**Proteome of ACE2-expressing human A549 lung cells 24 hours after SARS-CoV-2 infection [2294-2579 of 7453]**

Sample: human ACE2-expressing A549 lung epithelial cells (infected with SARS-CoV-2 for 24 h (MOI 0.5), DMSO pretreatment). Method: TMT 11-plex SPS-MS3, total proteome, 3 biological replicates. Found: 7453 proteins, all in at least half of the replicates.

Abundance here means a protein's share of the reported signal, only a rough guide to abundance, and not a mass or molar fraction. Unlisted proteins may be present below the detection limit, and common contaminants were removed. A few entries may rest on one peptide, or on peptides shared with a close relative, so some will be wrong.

symbol	name	matched_species	share (%)
PTGES	Prostaglandin E synthase	Homo sapiens	0.013
STX17	Syntaxin-17	Homo sapiens	0.013
MRPL20	Large ribosomal subunit protein bL20m	Homo sapiens	0.013
SRM	Spermidine synthase	Homo sapiens	0.013
ASS1	Argininosuccinate synthase	Homo sapiens	0.013
THEM6	Protein THEM6	Homo sapiens	0.013
FN1	Fibronectin	Homo sapiens	0.013
ERC1	ELKS/Rab6-interacting/CAST family member 1	Homo sapiens	0.013
MSI2	RNA-binding protein Musashi homolog 2	Homo sapiens	0.013
RCC1	Regulator of chromosome condensation	Homo sapiens	0.013
ARHGAP12	Rho GTPase-activating protein 12	Homo sapiens	0.013
BIRC6	Dual E2 ubiquitin-conjugating enzyme/E3 ubiquitin-protein ligase BIRC6	Homo sapiens	0.013
ACSL1	Long-chain-fatty-acid--CoA ligase 1	Homo sapiens	0.013
PFDN1	Prefoldin subunit 1	Homo sapiens	0.013
TRA2A	Transformer-2 protein homolog alpha	Homo sapiens	0.013
RHOG	Rho-related GTP-binding protein RhoG	Homo sapiens	0.013
RABEP2	Rab GTPase-binding effector protein 2	Homo sapiens	0.013
CEP97	Centrosomal protein of 97 kDa	Homo sapiens	0.013
CLASP1	CLIP-associating protein 1	Homo sapiens	0.013
NCOR1	Nuclear receptor corepressor 1	Homo sapiens	0.013
ARIH1	E3 ubiquitin-protein ligase ARIH1	Homo sapiens	0.013
NSRP1	Nuclear speckle splicing regulatory protein 1	Homo sapiens	0.013
AQR	RNA helicase aquarius	Homo sapiens	0.013
MRPL3	Large ribosomal subunit protein uL3m	Homo sapiens	0.013
RNF214	RING finger protein 214	Homo sapiens	0.013
KIF1C	Kinesin-like protein KIF1C	Homo sapiens	0.013
CBFB	Core-binding factor subunit beta	Homo sapiens	0.013
POLR1E	DNA-directed RNA polymerase I subunit RPA49	Homo sapiens	0.013
MOGS	Mannosyl-oligosaccharide glucosidase	Homo sapiens	0.013
TMX3	Protein disulfide-isomerase TMX3	Homo sapiens	0.013
HINT2	Adenosine 5'-monophosphoramidase HINT2	Homo sapiens	0.013
HSPBP1	Hsp70-binding protein 1	Homo sapiens	0.013
SLC4A2	Anion exchange protein 2	Homo sapiens	0.013
PSMD14	26S proteasome non-ATPase regulatory subunit 14	Homo sapiens	0.013
RAB11FIP1	Rab11 family-interacting protein 1	Homo sapiens	0.013
BCAM	Basal cell adhesion molecule	Homo sapiens	0.013
TFB2M	Dimethyladenosine transferase 2, mitochondrial	Homo sapiens	0.013
MRPL43	Large ribosomal subunit protein mL43	Homo sapiens	0.013
ATP13A1	Endoplasmic reticulum transmembrane helix translocase	Homo sapiens	0.013
BRAT1	Integrator complex assembly factor BRAT1	Homo sapiens	0.013
VPS33A	Vacuolar protein sorting-associated protein 33A	Homo sapiens	0.013
VPS35L	VPS35 endosomal protein-sorting factor-like	Homo sapiens	0.013
FN3KRP	Ketosamine-3-kinase	Homo sapiens	0.013
KNTC1	Kinetochore-associated protein 1	Homo sapiens	0.013
VPS53	Vacuolar protein sorting-associated protein 53 homolog	Homo sapiens	0.013
GINS4	DNA replication complex GINS protein SLD5	Homo sapiens	0.013
RAD23A	UV excision repair protein RAD23 homolog A	Homo sapiens	0.013
TRMT112	Multifunctional methyltransferase subunit TRM112-like protein	Homo sapiens	0.013
ACTR10	Actin-related protein 10	Homo sapiens	0.013
GMDS	GDP-mannose 4,6 dehydratase	Homo sapiens	0.013
PLAU	Urokinase-type plasminogen activator	Homo sapiens	0.013
ARPIN	Arpin	Homo sapiens	0.013
PPIH	Peptidyl-prolyl cis-trans isomerase H	Homo sapiens	0.013
ARL6IP5	PRA1 family protein 3	Homo sapiens	0.013
CPSF7	Cleavage and polyadenylation specificity factor subunit 7	Homo sapiens	0.013
GYG1	Glycogenin-1	Homo sapiens	0.013
TRIR	Telomerase RNA component interacting RNase	Homo sapiens	0.012
SRSF8	Serine/arginine-rich splicing factor 8	Homo sapiens	0.012
CMC1	COX assembly mitochondrial protein homolog	Homo sapiens	0.012
DVL2	Segment polarity protein dishevelled homolog DVL-2	Homo sapiens	0.012
ZC3HC1	Zinc finger C3HC-type protein 1	Homo sapiens	0.012
CPSF1	Cleavage and polyadenylation specificity factor subunit 1	Homo sapiens	0.012
DPYSL5	Dihydropyrimidinase-related protein 5	Homo sapiens	0.012
PRKCD	Protein kinase C delta type	Homo sapiens	0.012
RBKS	Ribokinase	Homo sapiens	0.012
NCBP2	Nuclear cap-binding protein subunit 2	Homo sapiens	0.012
WASF2	Actin-binding protein WASF2	Homo sapiens	0.012
SSR1	Translocon-associated protein subunit alpha	Homo sapiens	0.012
AVL9	Late secretory pathway protein AVL9 homolog	Homo sapiens	0.012
PPP6C	Serine/threonine-protein phosphatase 6 catalytic subunit	Homo sapiens	0.012
UBE2G1	Ubiquitin-conjugating enzyme E2 G1	Homo sapiens	0.012
STK38	Serine/threonine-protein kinase 38	Homo sapiens	0.012
ADD2	Beta-adducin	Homo sapiens	0.012
CIAO1	Probable cytosolic iron-sulfur protein assembly protein CIAO1	Homo sapiens	0.012
SYNE2	Nesprin-2	Homo sapiens	0.012
ACSS2	Acetyl-coenzyme A synthetase, cytoplasmic	Homo sapiens	0.012
DTX3L	E3 ubiquitin-protein ligase DTX3L	Homo sapiens	0.012
METTL14	N(6)-adenosine-methyltransferase non-catalytic subunit METTL14	Homo sapiens	0.012
MON2	Protein MON2 homolog	Homo sapiens	0.012
COG7	Conserved oligomeric Golgi complex subunit 7	Homo sapiens	0.012
EMC7	Endoplasmic reticulum membrane protein complex subunit 7	Homo sapiens	0.012
EMC2	ER membrane protein complex subunit 2	Homo sapiens	0.012
GULP1	PTB domain-containing engulfment adapter protein 1	Homo sapiens	0.012
GINS3	DNA replication complex GINS protein PSF3	Homo sapiens	0.012
ATP5IF1	ATPase inhibitor, mitochondrial	Homo sapiens	0.012
IWS1	Protein IWS1 homolog	Homo sapiens	0.012
NSMCE2	E3 SUMO-protein ligase NSE2	Homo sapiens	0.012
ACYP1	Acylphosphatase-1	Homo sapiens	0.012
STAT5A	Signal transducer and activator of transcription 5A	Homo sapiens	0.012
CPNE1	Copine-1	Homo sapiens	0.012
MMAB	Corrinoid adenosyltransferase MMAB	Homo sapiens	0.012
TBL1X	F-box-like/WD repeat-containing protein TBL1X	Homo sapiens	0.012
SLC4A1AP	Kanadaptin	Homo sapiens	0.012
TIMM9	Mitochondrial import inner membrane translocase subunit Tim9	Homo sapiens	0.012
USP8	Ubiquitin carboxyl-terminal hydrolase 8	Homo sapiens	0.012
ATOX1	Copper transport protein ATOX1	Homo sapiens	0.012
PYCARD	Apoptosis-associated speck-like protein containing a CARD	Homo sapiens	0.012
NCOA5	Nuclear receptor coactivator 5	Homo sapiens	0.012
ATP6V0A1	V-type proton ATPase 116 kDa subunit a 1	Homo sapiens	0.012
MIF	Macrophage migration inhibitory factor	Homo sapiens	0.012
PSME3IP1	PSME3-interacting protein	Homo sapiens	0.012
AGL	Glycogen debranching enzyme	Homo sapiens	0.012
RHOA	Transforming protein RhoA	Homo sapiens	0.012
SMC6	Structural maintenance of chromosomes protein 6	Homo sapiens	0.012
NOL8	Nucleolar protein 8	Homo sapiens	0.012
GTF2F1	General transcription factor IIF subunit 1	Homo sapiens	0.012
TPD52	Tumor protein D52	Homo sapiens	0.012
HDHD5	Haloacid dehalogenase-like hydrolase domain-containing 5	Homo sapiens	0.012
VAMP2	Vesicle-associated membrane protein 2	Homo sapiens	0.012
CDR2L	Cerebellar degeneration-related protein 2-like	Homo sapiens	0.012
COMMD6	COMM domain-containing protein 6	Homo sapiens	0.012
OSBPL3	Oxysterol-binding protein-related protein 3	Homo sapiens	0.012
MGST1	Microsomal glutathione S-transferase 1	Homo sapiens	0.012
GNB2	Guanine nucleotide-binding protein G(I)/G(S)/G(T) subunit beta-2	Homo sapiens	0.012
LYAR	Cell growth-regulating nucleolar protein	Homo sapiens	0.012
LMAN1	Protein ERGIC-53	Homo sapiens	0.012
SNX9	Sorting nexin-9	Homo sapiens	0.012
RAB27B	Ras-related protein Rab-27B	Homo sapiens	0.012
GALNT1	Polypeptide N-acetylgalactosaminyltransferase 1	Homo sapiens	0.012
PRCC	Proline-rich protein PRCC	Homo sapiens	0.012
SRPRA	Signal recognition particle receptor subunit alpha	Homo sapiens	0.012
ARL8A	ADP-ribosylation factor-like protein 8A	Homo sapiens	0.012
BCAP29	B-cell receptor-associated protein 29	Homo sapiens	0.012
PSMB10	Proteasome subunit beta type-10	Homo sapiens	0.012
CD47	Leukocyte surface antigen CD47	Homo sapiens	0.012
NDUFA8	NADH dehydrogenase [ubiquinone] 1 alpha subcomplex subunit 8	Homo sapiens	0.012
TBL3	Transducin beta-like protein 3	Homo sapiens	0.012
PCCA	Propionyl-CoA carboxylase alpha chain, mitochondrial	Homo sapiens	0.012
M	Membrane protein	Severe acute respiratory syndrome coronavirus 2	0.012
NUP43	Nucleoporin Nup43	Homo sapiens	0.012
H2AZ1	Histone H2A.Z	Homo sapiens	0.012
CPLX1	Complexin-1	Homo sapiens	0.012
CYP24A1	1,25-dihydroxyvitamin D(3) 24-hydroxylase, mitochondrial	Homo sapiens	0.012
CIRBP	Cold-inducible RNA-binding protein	Homo sapiens	0.012
LCLAT1	Lysocardiolipin acyltransferase 1	Homo sapiens	0.012
VAV2	Guanine nucleotide exchange factor VAV2	Homo sapiens	0.012
SPEN	Msx2-interacting protein	Homo sapiens	0.012
POLR2I	DNA-directed RNA polymerase II subunit RPB9	Homo sapiens	0.012
PRKAR1A	cAMP-dependent protein kinase type I-alpha regulatory subunit	Homo sapiens	0.012
DHX38	Pre-mRNA-splicing factor ATP-dependent RNA helicase PRP16	Homo sapiens	0.012
CERT1	Ceramide transfer protein	Homo sapiens	0.012
MGST3	Glutathione S-transferase 3, mitochondrial	Homo sapiens	0.012
DIAPH2	Protein diaphanous homolog 2	Homo sapiens	0.012
CASK	Peripheral plasma membrane protein CASK	Homo sapiens	0.012
CTCF	Transcriptional repressor CTCF	Homo sapiens	0.012
DDX47	Probable ATP-dependent RNA helicase DDX47	Homo sapiens	0.012
MARK2	Serine/threonine-protein kinase MARK2	Homo sapiens	0.012
VPS26B	Vacuolar protein sorting-associated protein 26B	Homo sapiens	0.012
ZNF207	BUB3-interacting and GLEBS motif-containing protein ZNF207	Homo sapiens	0.012
MTHFS	5-formyltetrahydrofolate cyclo-ligase	Homo sapiens	0.012
ADISSP	Adipose-secreted signaling protein	Homo sapiens	0.012
RDH14	Retinol dehydrogenase 14	Homo sapiens	0.012
SSR3	Translocon-associated protein subunit gamma	Homo sapiens	0.012
DNAJC12	DnaJ homolog subfamily C member 12	Homo sapiens	0.012
DHX8	ATP-dependent RNA helicase DHX8	Homo sapiens	0.012
LSM6	U6 snRNA-associated Sm-like protein LSm6	Homo sapiens	0.012
SAR1A	Small COPII coat GTPase SAR1A	Homo sapiens	0.012
MICU1	Calcium uptake protein 1, mitochondrial	Homo sapiens	0.012
CDH1	Cadherin-1	Homo sapiens	0.012
PEX19	Peroxisomal biogenesis factor 19	Homo sapiens	0.012
EMC1	ER membrane protein complex subunit 1	Homo sapiens	0.012
BAZ1A	Bromodomain adjacent to zinc finger domain protein 1A	Homo sapiens	0.012
USP24	Ubiquitin carboxyl-terminal hydrolase 24	Homo sapiens	0.012
GGH	Gamma-glutamyl hydrolase	Homo sapiens	0.012
C9orf78	Splicing factor C9orf78	Homo sapiens	0.012
HGH1	Protein HGH1 homolog	Homo sapiens	0.012
GNPAT	Dihydroxyacetone phosphate acyltransferase	Homo sapiens	0.012
KDELR1	ER lumen protein-retaining receptor 1	Homo sapiens	0.012
LEMD3	Inner nuclear membrane protein Man1	Homo sapiens	0.012
STX7	Syntaxin-7	Homo sapiens	0.012
SEC24B	Protein transport protein Sec24B	Homo sapiens	0.012
CUL5	Cullin-5	Homo sapiens	0.012
EXOSC3	Exosome complex component RRP40	Homo sapiens	0.012
MAP2K6	Dual specificity mitogen-activated protein kinase kinase 6	Homo sapiens	0.012
GIPC1	PDZ domain-containing protein GIPC1	Homo sapiens	0.012
ADA	Adenosine deaminase	Homo sapiens	0.012
TEX10	Testis-expressed protein 10	Homo sapiens	0.012
SEC11A	Signal peptidase complex catalytic subunit SEC11A	Homo sapiens	0.012
MAP1A	Microtubule-associated protein 1A	Homo sapiens	0.012
PACS1	Phosphofurin acidic cluster sorting protein 1	Homo sapiens	0.012
AAAS	Aladin	Homo sapiens	0.012
PPP4R1	Serine/threonine-protein phosphatase 4 regulatory subunit 1	Homo sapiens	0.012
ELP3	Elongator complex protein 3	Homo sapiens	0.012
EIF1	Eukaryotic translation initiation factor 1	Homo sapiens	0.012
MRPL13	Large ribosomal subunit protein uL13m	Homo sapiens	0.012
CHMP4A	Charged multivesicular body protein 4a	Homo sapiens	0.012
ABLIM1	Actin-binding LIM protein 1	Homo sapiens	0.012
UTP6	U3 small nucleolar RNA-associated protein 6 homolog	Homo sapiens	0.012
PGRMC1	Membrane-associated progesterone receptor component 1	Homo sapiens	0.012
GRAMD1A	Protein Aster-A	Homo sapiens	0.012
RFC1	Replication factor C subunit 1	Homo sapiens	0.012
PLPBP	Pyridoxal phosphate homeostasis protein	Homo sapiens	0.012
AFAP1	Actin filament-associated protein 1	Homo sapiens	0.012
ATAD3A	ATPase family AAA domain-containing protein 3A	Homo sapiens	0.012
EML2	Echinoderm microtubule-associated protein-like 2	Homo sapiens	0.012
IRGQ	Immunity-related GTPase family Q protein	Homo sapiens	0.012
KDM3B	Lysine-specific demethylase 3B	Homo sapiens	0.012
ARHGAP18	Rho GTPase-activating protein 18	Homo sapiens	0.012
SAP18	Histone deacetylase complex subunit SAP18	Homo sapiens	0.012
CENPF	Centromere protein F	Homo sapiens	0.012
NOB1	RNA-binding protein NOB1	Homo sapiens	0.012
ANP32E	Acidic leucine-rich nuclear phosphoprotein 32 family member E	Homo sapiens	0.012
ERBIN	Erbin	Homo sapiens	0.012
SEC24D	Protein transport protein Sec24D	Homo sapiens	0.012
ARHGEF12	Rho guanine nucleotide exchange factor 12	Homo sapiens	0.012
ZNF622	Cytoplasmic 60S subunit biogenesis factor ZNF622	Homo sapiens	0.012
MUC5AC	Mucin-5AC	Homo sapiens	0.011
STAM2	Signal transducing adapter molecule 2	Homo sapiens	0.011
ASPSCR1	Tether containing UBX domain for GLUT4	Homo sapiens	0.011
DAG1	Dystroglycan 1	Homo sapiens	0.011
EXOC1	Exocyst complex component 1	Homo sapiens	0.011
NECTIN2	Nectin-2	Homo sapiens	0.011
EIF2D	Eukaryotic translation initiation factor 2D	Homo sapiens	0.011
BAD	Bcl2-associated agonist of cell death	Homo sapiens	0.011
TMED4	Transmembrane emp24 domain-containing protein 4	Homo sapiens	0.011
EIPR1	EARP and GARP complex-interacting protein 1	Homo sapiens	0.011
NDUFC2	NADH dehydrogenase [ubiquinone] 1 subunit C2	Homo sapiens	0.011
MEAK7	MTOR-associated protein MEAK7	Homo sapiens	0.011
PRKAG1	5'-AMP-activated protein kinase subunit gamma-1	Homo sapiens	0.011
SF3B5	Splicing factor 3B subunit 5	Homo sapiens	0.011
PTER	N-acetyltaurine hydrolase	Homo sapiens	0.011
GEMIN4	Gem-associated protein 4	Homo sapiens	0.011
NCSTN	Nicastrin	Homo sapiens	0.011
UBR5	E3 ubiquitin-protein ligase UBR5	Homo sapiens	0.011
PLEKHA6	Pleckstrin homology domain-containing family A member 6	Homo sapiens	0.011
YME1L1	ATP-dependent zinc metalloprotease YME1L1	Homo sapiens	0.011
UBE2L3	Ubiquitin-conjugating enzyme E2 L3	Homo sapiens	0.011
DTX2	Probable E3 ubiquitin-protein ligase DTX2	Homo sapiens	0.011
UBQLN1	Ubiquilin-1	Homo sapiens	0.011
CCDC22	Coiled-coil domain-containing protein 22	Homo sapiens	0.011
ALDH3B1	Aldehyde dehydrogenase family 3 member B1	Homo sapiens	0.011
OSTF1	Osteoclast-stimulating factor 1	Homo sapiens	0.011
GOLGA1	Golgin subfamily A member 1	Homo sapiens	0.011
RBM27	RNA-binding protein 27	Homo sapiens	0.011
CCZ1B	Vacuolar fusion protein CCZ1 homolog B	Homo sapiens	0.011
CRNKL1	Crooked neck-like protein 1	Homo sapiens	0.011
ANXA8L1	Annexin A8-like protein 1	Homo sapiens	0.011
GNPNAT1	Glucosamine 6-phosphate N-acetyltransferase	Homo sapiens	0.011
THOC1	THO complex subunit 1	Homo sapiens	0.011
UROD	Uroporphyrinogen decarboxylase	Homo sapiens	0.011
AAR2	Protein AAR2 homolog	Homo sapiens	0.011
DHRS3	Short-chain dehydrogenase/reductase 3	Homo sapiens	0.011
DNAJC5	DnaJ homolog subfamily C member 5	Homo sapiens	0.011
SPATS2	Spermatogenesis-associated serine-rich protein 2	Homo sapiens	0.011
LRPAP1	Alpha-2-macroglobulin receptor-associated protein	Homo sapiens	0.011
DDX39A	ATP-dependent RNA helicase DDX39A	Homo sapiens	0.011
IVNS1ABP	Influenza virus NS1A-binding protein	Homo sapiens	0.011
SMAP1	Stromal membrane-associated protein 1	Homo sapiens	0.011
YARS2	Tyrosine--tRNA ligase, mitochondrial	Homo sapiens	0.011
RPL7L1	Ribosomal protein uL30-like	Homo sapiens	0.011
SCLY	Selenocysteine lyase	Homo sapiens	0.011
SLC1A5	Neutral amino acid transporter B(0)	Homo sapiens	0.011
MRPS30	Large ribosomal subunit protein mL65	Homo sapiens	0.011
CSRP2	Cysteine and glycine-rich protein 2	Homo sapiens	0.011
COA7	Cytochrome c oxidase assembly factor 7	Homo sapiens	0.011
MPHOSPH10	U3 small nucleolar ribonucleoprotein protein MPP10	Homo sapiens	0.011
C11orf54	Ester hydrolase C11orf54	Homo sapiens	0.011
HBS1L	HBS1-like protein	Homo sapiens	0.011
DUS2	tRNA-dihydrouridine(20) synthase [NAD(P)+]-like	Homo sapiens	0.011
HDGFL3	Hepatoma-derived growth factor-related protein 3	Homo sapiens	0.011
AKAP8L	A-kinase anchor protein 8-like	Homo sapiens	0.011
DYNLRB1	Dynein light chain roadblock-type 1	Homo sapiens	0.011
EXOSC9	Exosome complex component RRP45	Homo sapiens	0.011
WDR55	WD repeat-containing protein 55	Homo sapiens	0.011
PNPLA6	Patatin-like phospholipase domain-containing protein 6	Homo sapiens	0.011
IRF2BPL	Probable E3 ubiquitin-protein ligase IRF2BPL	Homo sapiens	0.011
PTGFRN	Prostaglandin F2 receptor negative regulator	Homo sapiens	0.011
LSM4	U6 snRNA-associated Sm-like protein LSm4	Homo sapiens	0.011
ALKBH5	RNA demethylase ALKBH5	Homo sapiens	0.011
CUX1	Homeobox protein cut-like 1	Homo sapiens	0.011
PRXL2A	Peroxiredoxin-like 2A	Homo sapiens	0.011
NLE1	Notchless protein homolog 1	Homo sapiens	0.011
PPHLN1	Periphilin-1	Homo sapiens	0.011
REXO4	RNA exonuclease 4	Homo sapiens	0.011
GLB1	Beta-galactosidase	Homo sapiens	0.011
MFF	Mitochondrial fission factor	Homo sapiens	0.011
CAVIN3	Caveolae-associated protein 3	Homo sapiens	0.011
MRC2	C-type mannose receptor 2	Homo sapiens	0.011
TRAPPC3	Trafficking protein particle complex subunit 3	Homo sapiens	0.011
NHERF2	Na(+)/H(+) exchange regulatory cofactor NHE-RF2	Homo sapiens	0.011
NCBP3	Nuclear cap-binding protein subunit 3	Homo sapiens	0.011
RIDA	2-iminobutanoate/2-iminopropanoate deaminase	Homo sapiens	0.011
SYNRG	Synergin gamma	Homo sapiens	0.011
SEL1L3	Protein sel-1 homolog 3	Homo sapiens	0.011
RMDN3	Regulator of microtubule dynamics protein 3	Homo sapiens	0.011
CENPV	Centromere protein V	Homo sapiens	0.011